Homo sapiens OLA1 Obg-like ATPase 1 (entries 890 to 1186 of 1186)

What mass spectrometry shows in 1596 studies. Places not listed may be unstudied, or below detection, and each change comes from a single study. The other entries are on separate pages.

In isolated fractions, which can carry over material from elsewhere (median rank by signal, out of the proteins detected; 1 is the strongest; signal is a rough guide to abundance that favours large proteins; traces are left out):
• KM12L4a cells, culture medium [#190 of 2700 (1 study)]
• NCI-H358 cells in decellularized lung scaffold, extracellular matrix extract (Homo sapiens with Rattus norvegicus) [#200 of 3000 (1 study)]
• naive pluripotent stem cells, chromatin [#290 of 5600 (1 study)]
• HEK293F cells, cytosol [#220 of 2900 (1 study)]
• BEAS-2B cells, cytoplasm [#260 of 3800 (1 study)]
• MHCCLM3 cells, extracellular vesicles [#160 of 1500 (1 study)]
• HEK293 cells, cytosol [#200 of 2200 (2 studies, 190 to 210)]
• blood, depleted of abundant proteins [#110 of 710 (1 study)]
• K562 cells, lysosomal insoluble fraction [#260 of 3600 (1 study)]
• LoVo cells, culture medium [#200 of 2100 (1 study)]
• HCT116 cells, cytoplasm [#240 of 3000 (2 studies, 210 to 260)]
• RKO cells, culture medium [#210 of 2200 (1 study)]
• HCT116 cells, culture medium [#230 of 2400 (2 studies, 200 to 250)]
• engineered vascular tissue, ECM-enriched extract (guanidine) [#420 of 7800 (1 study)]
• Expi293F cells, extracellular vesicles [#250 of 2900 (1 study)]
• MDA-MB-231 cells, cytosol [#320 of 4200 (1 study)]
• glioblastoma cells, culture medium [#230 of 2300 (2 studies, 220 to 250)]
• K562 cells, NP-40-soluble fraction [#360 of 5400 (1 study)]
• MT-2 cells, culture medium (Homo sapiens with human T-lymphotropic virus 1) [#140 of 830 (1 study)]
• brain microvascular endothelial cells, extracellular vesicles [#270 of 2900 (1 study)]
• MIHA cells, extracellular vesicles [#220 of 1800 (1 study)]
• PLB-985 cells, extracellular vesicles (Homo sapiens with Aspergillus fumigatus) [#200 of 1500 (1 study)]
• blood serum, depleted of abundant proteins [#180 of 1200 (1 study)]
• BLaER1 cells, chromatin [#360 of 4800 (1 study)]
• LNCaP cells, extracellular vesicles [#320 of 3800 (1 study)]
• T98G cells, culture medium [#120 of 450 (1 study)]
• fibroblasts, culture medium [#230 of 1700 (1 study)]
• MDA-MB-231 cells, sheddome supernatant [#250 of 2100 (1 study)]
• MIA PaCa-2 cells, culture medium [#280 of 2600 (2 studies, 270 to 300)]
• DiFi cells, supermeres [#180 of 1100 (2 studies, 180 to 190)]
• PLB-985 cells, extracellular vesicles [#220 of 1500 (1 study)]
• foreskin fibroblasts, cytoplasm [#430 of 5900 (1 study)]
• iPSC-derived cortical neurons, insoluble fraction [#320 of 3200 (1 study)]
• HBEC3-KT cells, culture medium [#120 of 460 (1 study)]
• H3255 cells, culture medium [#170 of 840 (1 study)]
• HEK293 cells, culture medium [#250 of 1900 (2 studies, 200 to 300)]
• MM.1S cells, cell surface [#310 of 2900 (1 study)]
• pancreatic cancer cell lines, culture medium [#380 of 4100 (1 study)]
• engineered vascular tissue, soluble extract [#530 of 8100 (1 study)]
• C-33 A cells, cytoplasm [#280 of 2300 (1 study)]
• LN-18 cells, culture medium [#140 of 510 (1 study)]
• HCC4011 cells, culture medium [#180 of 850 (1 study)]
• MCF7 cells, cytosol [#180 of 810 (1 study)]
• HPDE cells, culture medium [#280 of 2000 (1 study)]
• pancreatic ductal adenocarcinoma cells, secretome [#360 of 3100 (1 study)]
• SUIT-2 cells, culture medium [#280 of 1900 (1 study)]
• MDA-MB-231 cells, culture medium [#340 of 2700 (3 studies, 140 to 350)]
• MDA-MB-468 cells, culture medium [#320 of 2400 (1 study)]
• SW480 cells, extracellular vesicles [#270 of 1600 (2 studies, 260 to 270)]
• H1975 cells, culture medium [#170 of 640 (1 study)]
• OE21 cells, culture medium [#240 of 1200 (1 study)]
• lung cancer cell lines, culture medium [#440 of 4100 (1 study)]
• Huh7 cells, cytoplasm [#530 of 5700 (1 study)]
• brain microvascular endothelial cells, culture medium [#290 of 1700 (1 study)]
• HCC4006 cells, culture medium [#210 of 850 (1 study)]
• THP-1 macrophages, culture medium [#250 of 1200 (3 studies, 220 to 250)]
• LoVo cells, extracellular vesicles [#320 of 2000 (1 study)]
• PANC-1 cells, culture medium [#340 of 2200 (2 studies, 290 to 400)]
• neutrophils, cytosol [#290 of 1500 (1 study)]
• iPSC-derived astrocytes, extracellular vesicles [#450 of 3600 (1 study)]
• HBEC34-KT cells, culture medium [#540 of 5000 (1 study)]
• Huh7 cells, culture medium [#290 of 1400 (1 study)]
• HEK293T cells, FUS droplets [#380 of 2400 (1 study)]
• BJAB cells, cell surface [#240 of 940 (1 study)]
• 1411H cells, culture medium [#250 of 990 (1 study)]
• HepG2 cells, culture medium [#260 of 1100 (1 study)]
• frontal cortex, aggregate-depleted supernatant [#320 of 1500 (1 study)]
• COLO 205 cells, culture medium [#380 of 2200 (1 study)]
• PC-3 cells, extracellular vesicles [#490 of 3600 (1 study)]
• IMR-90 cells, soluble fraction [#690 of 7100 (1 study)]
• 16HBE14o- cells, microvesicles [#520 of 3800 (1 study)]
• fetal cortex cerebroids, cellular CHAPS-soluble fraction [#440 of 2700 (1 study)]
• pancreatic cancer cells, culture medium [#310 of 1300 (1 study)]
• HUVEC, culture medium [#470 of 3100 (1 study)]
• 3D bone model, culture medium [#400 of 2300 (1 study)]
• iPSC-derived astrocytes, extracellular vesicles (Homo sapiens with JC polyomavirus) [#510 of 3600 (1 study)]
• MEG-01 cells, secretome [#420 of 2300 (1 study)]
• MCF-7 cells, extracellular vesicles [#400 of 2100 (3 studies, 390 to 460)]
• AMO-1 cells, cell surface [#470 of 2800 (2 studies, 240 to 700)]
• Caco-2 cells, culture medium [#400 of 2100 (2 studies, 370 to 430)]
• H522 cells, culture medium [#320 of 1300 (1 study)]
• H1703 cells, culture medium [#300 of 1100 (1 study)]
• MHCC97L cells, culture medium [#310 of 1100 (1 study)]
• MDA-MB-231 cells, extracellular vesicles [#380 of 1600 (2 studies, 330 to 420)]
• HT-29 cells, culture medium [#440 of 2200 (1 study)]
• JEG-3 cells, extracellular vesicles (Homo sapiens with Zika virus) [#380 of 1600 (1 study)]
• SiHa cells, cytoplasm [#440 of 2200 (1 study)]
• MIA PaCa-2 cells, membranes [#450 of 2300 (1 study)]
• brain, total lysate [#310 of 1100 (1 study)]
• HNSCC cell lines, culture medium [#520 of 3000 (1 study)]
• KU812 cells, RNA-binding proteome [#360 of 1400 (1 study)]
• HIPEC cells, extracellular vesicles (Homo sapiens with Human betaherpesvirus 5) [#460 of 2300 (1 study)]
• WI-26 fibroblasts, culture medium [#440 of 2000 (1 study)]
• angular gyrus, Sarkosyl-soluble fraction [#620 of 4000 (1 study)]
• colorectal cancer cell lines, culture medium [#630 of 4100 (1 study)]
• KG-1a cells, SMA-resistant membranes [#520 of 2700 (1 study)]
• HT-29 cells, extracellular vesicles [#490 of 2300 (1 study)]
• HCT116 cells, extracellular vesicles [#440 of 1800 (1 study)]
• fetal cortex cerebroids, soluble ECM fraction [#550 of 2800 (1 study)]
• KE-37 cells, centrosomes [#570 of 3000 (1 study)]
• MDS-L cells, nucleus [#520 of 2400 (1 study)]
• PANC-1 cells, extracellular vesicles [#530 of 2500 (1 study)]
• blood plasma, depleted of abundant proteins [#500 of 2200 (3 studies, 210 to 1300)]
• HIPEC cells, extracellular vesicles [#510 of 2200 (1 study)]
• pancreatic cancer stem cells, culture medium [#410 of 1400 (1 study)]
• NCI-H2081 cells, culture medium [#410 of 1400 (1 study)]
• MOLM-13 cells, mitochondria [#500 of 2100 (1 study)]
• HS-5 cells, culture medium [#480 of 1900 (1 study)]
• HEK293T cells, REEP5-positive ER membrane vesicles [#660 of 3700 (1 study)]
• colorectal cancer organoids, culture medium [#670 of 3700 (1 study)]
• C91/PL cells, virions (Homo sapiens with Human T-lymphotropic virus 1) [#510 of 2100 (1 study)]
• platelets, secretome [#490 of 1900 (1 study)]
• virions (Human betaherpesvirus 5 with Homo sapiens) [#540 of 2300 (2 studies, 500 to 580)]
• aorta, heparin cation exchange peak [#490 of 1900 (1 study)]
• K562 cells, lysosomes [#710 of 3700 (1 study)]
• MCF10A cells, extracellular vesicles [#520 of 2100 (1 study)]
• JEG-3 cells, extracellular vesicles [#470 of 1600 (1 study)]
• induced pluripotent stem cells, culture medium [#460 of 1600 (1 study)]
• pancreatic cancer cell lines, cell surface [#690 of 3600 (1 study)]
• 16HBE14o- cells, microvesicles (Homo sapiens with Mycobacteroides abscessus) [#780 of 4500 (1 study)]
• brain, extracellular vesicles [#590 of 2400 (2 studies, 390 to 780)]
• cancer-associated fibroblasts, culture medium [#760 of 4100 (1 study)]
• HCT116 cells, nucleus [#720 of 3500 (1 study)]
• RPE1 cells, DNA-protein cross-links [#580 of 2200 (1 study)]
• LAPC-4 cells, extracellular vesicles [#930 of 5600 (1 study)]
• COLO 205 cells, extracellular vesicles [#570 of 2100 (1 study)]
• aorta, whole extract [#560 of 2000 (1 study)]
• brain, sarkosyl-insoluble fraction [#650 of 2500 (1 study)]
• NCCIT cells, membranes [#760 of 3400 (1 study)]
• HEK293T cells, microsomes [#1000 of 6400 (1 study)]
• HEK293T cells, lysosomes [#670 of 2600 (1 study)]
• iPSC-derived astrocytes, culture medium [#750 of 3100 (1 study)]
• cerebral cortex, synaptoneurosomes [#980 of 5400 (1 study)]
• seminal plasma, extracellular vesicles [#640 of 2200 (1 study)]
• NCI-H358 tumoroids, extracellular matrix extract [#690 of 2500 (1 study)]
• kidney organoids, cellular fraction [#880 of 4100 (1 study)]
• umbilical vein endothelial cells, mitochondria (Homo sapiens with Acinetobacter baumannii) [#700 of 2600 (1 study)]
• SU-DHL-5 cells, chromatin [#810 of 3400 (1 study)]
• white matter, extracellular vesicles [#830 of 3500 (1 study)]
• amniotic fluid, extracellular vesicles [#900 of 4100 (2 studies, 880 to 920)]
• HEK293 cells, nucleoplasm [#880 of 3700 (2 studies, 870 to 880)]
• MOLM-14 cells, extracellular vesicles [#780 of 2800 (1 study)]
• BEAS-2B cells, nucleus [#890 of 3600 (1 study)]
• myotubes, culture medium [#740 of 2500 (1 study)]
• vascular smooth muscle cells, extracellular vesicles [#970 of 3900 (1 study)]
• angular gyrus, sarkosyl-insoluble fraction [#1400 of 7500 (1 study)]
• U2OS cells, mitochondrial membranes [#960 of 3600 (1 study)]
• Jurkat cells, extracellular vesicles [#1000 of 4100 (2 studies, 960 to 1100)]
• virions (Zaire ebolavirus with Homo sapiens) [#960 of 3300 (1 study)]
• kidney organoids, extracellular matrix [#1000 of 3500 (1 study)]
• A549 cells, late endosomes (Homo sapiens with Influenza A virus) [#1500 of 7200 (1 study)]
• metastatic melanoma tissue, extracellular vesicles [#1400 of 6000 (1 study)]
• brain white matter, myelin [#1200 of 4600 (1 study)]
• NGP cells, plasma membrane [#1300 of 5500 (1 study)]
• ASC52telo cells, extracellular vesicles [#1100 of 3700 (1 study)]
• A549 cells, early endosomes (Homo sapiens with Influenza A virus) [#1600 of 7400 (1 study)]
• neuroblastoma xenograft, plasma membrane [#1300 of 4300 (1 study)]
• NBL-S cells, plasma membrane [#1400 of 4800 (1 study)]
• fibroblasts, organelles (Homo sapiens with Murine respirovirus) [#1700 of 6700 (1 study)]
• iPSC-derived cardiac fibroblast matrix, decellularized extracellular matrix [#1700 of 5700 (1 study)]

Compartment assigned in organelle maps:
• cytosol [U2OS cells, NCI-H1568 cells, NCI-H1975 cells, Flp-In 293 cells, HFFF2 cells, HEK293 cells, SGBS adipocytes, SGBS preadipocytes, THP-1 cells, HaCaT cells, CFBE41o- cells, A549 cells]

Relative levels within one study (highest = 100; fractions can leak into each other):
• BT-20 cells 100, HCC1143 cells 68, HCC38 cells 66, SUM149PT cells 66, down to T47D cells 42
• RKO cells 100, HT-29 cells 53, induced pluripotent stem cells 38
• U-937 cells 100, Kasumi-1 cells 71, HEL92.1.7 cells 67, RS4;11 cells 62, down to ME-1 cells 28
• COR-L24 cells 100, TT cells 50, SU.86.86 cells 45, KYSE-270 cells 22
• CAL-33 cells 100, HEK293T cells 70, SK-N-AS cells 67, Jurkat cells 40
• adipocytes 100, white adipose tissue 82, stromal vascular fraction 48
• HuH-6 cells 100, PLC/PRF/5 cells 92, SNU-387 cells 75, SNU-182 cells 75, down to HLF cells 34
• K562 cells 100, A431 cells 94, MCF7 cells 86, SK-MEL-2 cells 85, down to Jurkat cells 49
• pancreatic cancer cell lines culture medium 100, lung cancer cell lines culture medium 76, colorectal cancer cell lines culture medium 56, cancer-associated fibroblasts culture medium 46
• MIA PaCa-2 cells 100, PANC-1 cells 90, Panc 10.05 cells 89, SW1990 cells 84, down to AsPC-1 cells 49
• Huh-6 cells 100, PLC/PRF/5 cells 92, SNU-182 cells 75, SNU-387 cells 75, down to HLF cells 34
• PANC-1 cells 100, PANC-1 and stellate cell co-culture 87, pancreatic stellate cells 10
• KURAMOCHI cells 100, ES-2 cells 85, SK-OV-3 cells 82, JHOC-5 cells 70, down to IGROV1 cells 44
• red blood cells 100, reticulocytes 53, bone marrow reticulocytes 45
• gastric tumor tissue 100, gastric tumor stroma 64, gastric tumor tissue immune cells 49
• fractions of neural stem cells: cytosol 100, whole 96, nucleus 34
• MDA-MB-231 cells 100, MCF10A cells 93, BT-549 cells 43
• fractions of HEK293T cells: REEP5-positive ER membrane vesicles 100, microsomes 73, whole 55
• fractions of HEK293T cells: whole 100, microsomes 92, SEC61b-positive ER membrane vesicles 53

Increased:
• PeS-9 (4 µM, 48 h) vs DMSO vehicle [human 22Rv1 prostate cancer cells]: 1.6x (n=3)
• EBV infection (4 days) vs uninfected [primary B cells isolated from human peripheral blood and cultured]: 1.6x (n=3)
• EBV infection (7 days) vs uninfected [primary B cells isolated from human peripheral blood and cultured]: 1.6x (n=3)
• EBV infection (14 days) vs uninfected [primary B cells isolated from human peripheral blood and cultured]: 1.7x (n=3)
• EBV infection (28 days) vs uninfected [primary B cells isolated from human peripheral blood and cultured]: 1.8x (n=3)
• 7 days storage vs immediate processing, citrate tube [large extracellular vesicles isolated from blood plasma of healthy adults]: 3.5x (n=3)
• triple-negative breast tumor vs matched adjacent non-tumor tissue [surgically resected breast tissue from patients with triple-negative breast cancer]: 1.5x (n=9)
• SARS-CoV-2 infection (24 h) vs mock [human Calu-3 cells]: 2.2x (n=3)
• day 43 vs day 0 of differentiation [human cerebral organoids derived from stem cells]: 1.4x (n=4)
• day 70 vs day 0 of differentiation [human cerebral organoids derived from stem cells]: 1.6x (n=4)
• day 120 vs day 0 of differentiation [human cerebral organoids derived from stem cells]: 1.6x (n=4)
• 0.1% blood spike-in vs no blood [cerebrospinal fluid from human donors]: 7.9x (n=4)
• 1% blood spike-in vs no blood [cerebrospinal fluid from human donors]: 88x (n=4)
• subarachnoid hemorrhage vs control [cerebrospinal fluid from human patients]: 1.7x (n=4)
• colon tumour vs non-tumour mucosa [extracellular vesicles isolated from the interstitium of human colon tissue]: 1.8x (n=10)
• cortical organoids (IDMA medium) vs undifferentiated iPSCs [10-week cortical organoids differentiated from human induced pluripotent stem cells vs human induced pluripotent stem cells (UCLiOO017-A-1 line)]: 2.2x (n=3)
• cortical organoids (BrainPhys medium) vs undifferentiated iPSCs [10-week cortical organoids differentiated from human induced pluripotent stem cells vs human induced pluripotent stem cells (UCLiOO017-A-1 line)]: 2.1x (n=3)
• Q-VD-OPh vs DMSO vehicle [normal human epidermal keratinocytes cultured from neonatal foreskin]: 2.5x (n=3)
• Httex1 72Q-GFP vs GFP alone [urea-soluble insoluble fraction of human HEK293 cells transfected with huntingtin exon 1 constructs]: 3.6x (n=3)
• TSPAN2 overexpression vs CD63 overexpression [extracellular vesicles from human HEK-293T cells]: 1.9x (n=3)
• LYSET knockout vs wild type [lysosomes purified from human HEK293T cells]: 1.6x (n=3)
• HNF4A DNA-binding domain deletion vs wild type, at day 9 [hepatic progenitor cells (day 9 of differentiation) derived from human embryonic stem cells]: 1.7x (n=4)
• HNF4A DNA-binding domain deletion vs wild type, at day 16 [immature hepatocytes (day 16 of differentiation) derived from human embryonic stem cells]: 1.7x (n=4)
• Zika virus infection vs mock, in empty-vector control cells [human Huh7.5 hepatoma cells transduced with lentivirus]: 1.7x (n=4)
• dengue virus 2 infection vs mock, in empty-vector control cells [human Huh7.5 hepatoma cells transduced with lentivirus]: 1.5x (n=5)
• day 6 vs day 0 of neuronal differentiation [H9 human embryonic stem cells differentiating into induced neurons by NGN2 induction]: 1.5x (n=2)
• day 8 vs day 0 of neuronal differentiation [H9 human embryonic stem cells differentiating into induced neurons by NGN2 induction]: 1.6x (n=2)
• day 10 vs day 0 of neuronal differentiation [H9 human embryonic stem cells differentiating into induced neurons by NGN2 induction]: 1.5x (n=2)
• day 12 vs day 0 of neuronal differentiation [H9 human embryonic stem cells differentiating into induced neurons by NGN2 induction]: 1.6x (n=2)
• day 40 neurons vs undifferentiated iPSCs [human iPSC-derived NGN2-induced glial-free excitatory neurons (igNeurons) differentiated from iPSCs]: 1.6x (n=3)
• ATP6V1E1 knockdown vs non-targeting control [lysosomes isolated by Lyso-IP from human K562 CRISPRi cells (total lysosomal extract)]: 1.4x (n=3)
• differentiation day 3 (72 h) vs proliferating myoblasts (day -1) [immortalized human KM155C25 skeletal muscle satellite cells]: 1.5x (n=3)
• differentiation day 4 (96 h) vs proliferating myoblasts (day -1) [immortalized human KM155C25 skeletal muscle satellite cells]: 1.8x (n=3)
• hepatocellular carcinoma tumor vs adjacent non-tumor tissue [liver tissue from patients with hepatocellular carcinoma]: 1.6x (n=124)
• radioresistant vs parental (radiosensitive) [human MDA-MB-231 triple-negative breast cancer cells]: 1.5x (n=3)
• day 21 neural stem cells vs day 0 iPSCs [3D neural stem cell spheroids derived from human SBAD2 iPSCs by neural induction vs human SBAD2 induced pluripotent stem cells]: 1.7x (n=5)
• signet ring carcinoma cells vs non-cancerous epithelial cells [laser-microdissected cells from formalin-fixed prostate tissue of a patient with signet ring cell carcinoma]: 1.6x (n=3)
• ZNF217 knockout vs wild type [human RC-K8 lymphoma cell clones]: 1.4x (n=4)
• STAU1 knockdown vs control [human RD embryonal rhabdomyosarcoma cells]: 2x (n=3)
• erythrocytes vs circulating reticulocytes [human erythrocytes isolated from peripheral blood vs human circulating reticulocytes isolated from peripheral blood]: 1.9x (n=4)
• 48 h after enzymatic dissociation vs undissociated monolayer [human induced pluripotent stem cell-derived retinal pigment epithelium monolayers]: 1.4x (n=3)
• periprosthetic joint infection vs non-infectious arthroplasty failure [sonicate fluid from arthroplasty components removed at revision surgery from people]: 1.8x (n=24)
• 8 days vs 0 min of differentiation [human pluripotent stem cells differentiating into cerebral organoids]: 1.4x (n=4)
• postoperative leakage vs no leakage, day 1 after surgery [postoperative abdominal drain fluid from patients after pancreatic surgery]: 1.6x (n=14)
• early-onset Alzheimer's disease vs age-matched cognitively unimpaired younger controls [post-mortem middle temporal lobe grey matter from human donors]: 1.7x (n=11)
• H2O2 (20 min) vs untreated [chromatin fraction of human U2OS cells]: 1.6x (n=4)
• H2O2 (60 min) vs untreated [chromatin fraction of human U2OS cells]: 1.6x (n=4)

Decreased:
• 22Rv1 prostate cancer cells vs benign RWPE-1 cells, both in MEM [human 22Rv1 prostate cancer cells vs human RWPE-1 benign prostate epithelial cells]: 2.1x (n=3)
• BT-549 triple-negative breast cancer cells vs non-tumorigenic MCF-10A cells [human BT-549 breast cancer cells vs human MCF-10A breast epithelial cells]: 2.1x (n=9)
• STM METTL3 inhibitor vs DMSO [cultured human cells]: 1.4x (n=4)
• 60 days of differentiation vs undifferentiated stem cells [human neocortex-derived neuroepithelial stem cell cultures]: 1.7x (n=3)
• 90 days of differentiation vs undifferentiated stem cells [human neocortex-derived neuroepithelial stem cell cultures]: 1.7x (n=3)
• eosinophilic esophagitis vs healthy control [esophageal epithelial biopsies from adults]: 1.9x (n=10)
• BRG1 knockout after 8 months vs early time point [human HCT116 colorectal cancer cells]: 1.3x (n=2)
• MRPS27 knockout vs wild type [human HEK293 cells]: 1.8x (n=4)
• day 20 of HC3X differentiation vs day 0 undifferentiated [human induced pluripotent stem cells undergoing hepatogenic differentiation]: 1.6x (n=4)
• MG132 (from 2 h after infection) vs no MG132, in vaccinia virus infection at 12 h [human HFFF-TERT fibroblasts]: 1.5x (n=3)
• induced hepatocytes vs iPSCs, both control [induced hepatocytes differentiated from human iPSCs in culture vs human induced pluripotent stem cells]: 1.9x (n=5)
• day 7 of neuronal differentiation vs undifferentiated iPSCs [human KOLF2.1J iPSCs differentiated into neurons in culture]: 1.7x (n=5)
• day 5 vs day 0 of doxycycline-induced NGN3 differentiation [human NGN3-inducible iPSC-derived neurons (NGN3m line) differentiated in culture]: 1.8x (n=3)
• day 5 vs day 3 of doxycycline-induced NGN3 differentiation [human NGN3-inducible iPSC-derived neurons (NGN3m line) differentiated in culture]: 1.5x (n=3)
• day 7 of differentiation vs day 0 iPSCs [human Ff-I01 iPSCs differentiated into hepatocyte-like cells in 2D culture]: 2.3x (n=3)
• day 9 of differentiation vs day 0 iPSCs [human Ff-I01 iPSCs differentiated into hepatocyte-like cells in 2D culture]: 1.8x (n=3)
• day 11 of differentiation vs day 0 iPSCs [human Ff-I01 iPSCs differentiated into hepatocyte-like cells in 2D culture]: 2.2x (n=3)
• day 13 of differentiation vs day 0 iPSCs [human Ff-I01 iPSCs differentiated into hepatocyte-like cells in 2D culture]: 2.3x (n=3); this study has 2 more such comparisons
• chronic BRAF-inhibitor resistant vs parental, both DMSO-treated [human K029A melanoma cells]: 1.3x (n=3)
• imatinib-resistant ImR vs parental K562, both drug-free [human K562 chronic myeloid leukemia cells and their imatinib-resistant derivative ImR]: 1.5x (n=4)
• formalin-fixed paraffin-embedded vs fresh frozen preservation [WHO grade I meningioma tumour tissue from patients]: 1.7x (n=8)
• pancreatoblastoma vs normal [formalin-fixed paraffin-embedded pancreas tissue from people]: 1.5x (n=9)
• pancreatic ductal adenocarcinoma vs normal [formalin-fixed paraffin-embedded pancreas tissue from people]: 1.6x (n=9)
• day 59 duct-like organoids vs day 13 pancreatic progenitors [pancreatic cells differentiated in vitro from human embryonic stem cell line HUES8]: 1.3x (n=3)
• 500 nM brequinar (24 h) vs DMSO [human PaTu-8902 pancreatic cancer cells]: 1.6x (n=3)
• 5 uM brequinar (24 h) vs DMSO [human PaTu-8902 pancreatic cancer cells]: 1.7x (n=3)
• 500 nM brequinar (7 days) vs DMSO [human PaTu-8902 pancreatic cancer cells]: 1.8x (n=3)
• 5 uM brequinar (7 days) vs DMSO [human PaTu-8902 pancreatic cancer cells]: 1.8x (n=3)
• TA shRNA knockdown vs wild type (10 days) [human WaGa Merkel cell carcinoma cells]: 1.7x (n=3)

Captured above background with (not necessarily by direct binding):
• nanoparticle set A enrichment vs no nanoparticles [human cerebrospinal fluid peptides in the flow-through of mixed-mode anion exchange glycopeptide enrichment]: 8.6x (n=2)
• RBM42-APEX2 pull-down vs parental control without APEX2, untreated [streptavidin pull-downs of biotinylated nuclear proteins from human HCT116 cells]: quantified only in RBM42-APEX2 untreated (n=3)
• alkyne probe ABP865 pull-down vs DMSO [streptavidin pull-downs of probe-labelled HEK293 cell lysate]: quantified only in Probe ABP865 (n=3)
• eGFP-FAN1 pull-down vs parental cells without GFP-FAN1 [GFP-Trap pull-downs from nuclear-enriched extracts of human HEK293 Flp-In T-REx cells]: 14x (n=4)
• AMP-Rlig1 pull-down vs bead control, unstressed cells [pull-downs with recombinant AMP-Rlig1 from lysates of human HEK293 Rlig1-knockout cells vs pull-downs with beads alone from lysates of human HEK293 Rlig1-knockout cells]: 26x (n=3)
• hydroxylamine-treated (S-palmitoylated protein enrichment) vs no hydroxylamine control [acyl-biotin exchange streptavidin pull-downs from human HEK293 cells]: 5.4x (n=4)
• H1.2 pull-down vs empty beads [Strep-Tactin pull-downs from human HEK293T cell lysate]: 15x (n=3)
• ubiquitin pull-down vs empty beads [Strep-Tactin pull-downs from human HEK293T cell lysate]: 6.4x (n=3)
• FLAG-USP19 pull-down vs FLAG-MXRA8 pull-down [anti-FLAG pull-downs from human HEK293T cells]: 3.2x (n=4)
• EVI1 pull-down vs IgG control [anti-EVI1 RIME pull-downs from human HNT34 cells]: quantified only in EVI1 pull-down (n=2)
• TLR7 probe vs IgG control [streptavidin pull-downs of cell-surface proximity-labelled human MEL562 melanoma cells]: 15x (n=3)
• anti-BCOR pull-down vs rabbit IgG, DMSO-treated cells [RIME pull-downs from human OCI-Ly7 lymphoma cells]: quantified only in BCOR DMSO (n=4)

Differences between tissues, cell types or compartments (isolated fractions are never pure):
• primary adipocytes vs stromal vascular fraction [Homo sapiens]: 1.8x higher (n=7)
• nucleus vs cytosol, resting cells [Homo sapiens CD4+ T cells]: 4.1x lower (n=3)
• membrane/organelle fraction vs cytosol, resting cells [Homo sapiens CD4+ T cells]: 3.6x lower (n=3)
• isolated cerebral vessels vs bulk cortical tissue [cortical brain tissue of healthy adult humans]: 10x lower (n=4)
• nucleus vs cytoplasm in mock-infected cells [Homo sapiens cultured cells]: 4.4x lower (n=4)
• supermeres vs extracellular vesicle pellet, 2D culture [conditioned medium of human DiFi colorectal cancer cells]: 2.8x higher (n=3)
• supermeres vs extracellular vesicle pellet, 3D culture [conditioned medium of human DiFi colorectal cancer cells]: 4.8x higher (n=3)
• fibroblasts vs embryonic stem cells [Homo sapiens]: 2.4x lower (n=3)
• nuclear vs cytoplasmic fraction, mock-infected [Homo sapiens foreskin fibroblasts]: 11x lower (n=3)
• tumor cell regions vs cancer-associated fibroblast regions [Homo sapiens]: 1.5x higher (n=3)
• nuclear fraction vs cytoplasmic fraction [Homo sapiens HEK293F cells]: 10x lower (n=4)
• HepG2 cells vs PH5CH hepatocytes [Homo sapiens]: 1.9x higher (n=3)
• HT-29 cells vs iPSCs [Homo sapiens]: 1.4x higher (n=3)
• neurites vs somata, wild-type ZNF804A [Homo sapiens iPSC-derived cortical neurons]: 2.1x higher (n=5)
• KURAMOCHI vs OVSAHO cells [Homo sapiens]: 1.7x higher (n=6)
• KURAMOCHI vs CAOV3 cells [Homo sapiens]: 1.5x higher (n=6)
• liver sinusoidal endothelial cells vs hepatocytes [Homo sapiens]: 3.1x higher (n=3)
• monocytes vs CD8+ T cells [Homo sapiens]: 1.5x higher (n=4)
• nucleus vs whole cell input [human neural stem cells]: 2.4x lower (n=4)
• nucleus vs cytosol [human neural stem cells]: 2.7x lower (n=4)
• PC3 vs 22RV1 cells, both vehicle controls in full medium [Homo sapiens]: 4.5x higher (n=2)
• RKO cells vs iPSCs [Homo sapiens]: 2.6x higher (n=3)
• SCC-25 cells vs HSC-6 cells [Homo sapiens]: 2.9x lower (n=3)
• large extracellular vesicles vs cell lysate [human SW480 colorectal cancer cells]: 1.7x higher (n=3)
• small membrane-bound remnants vs cell lysate [human SW480 colorectal cancer cells]: 1.7x higher (n=3)
• large extracellular vesicles vs cell lysate [human SW620 colorectal cancer cells]: 1.8x higher (n=3)
• small membrane-bound remnants vs cell lysate [human SW620 colorectal cancer cells]: 1.6x higher (n=3)
• visceral vs subcutaneous adipose tissue [Homo sapiens]: 1.6x lower (n=32)
• whole adipose tissue vs stromal vascular fraction [Homo sapiens]: 1.6x higher (n=7)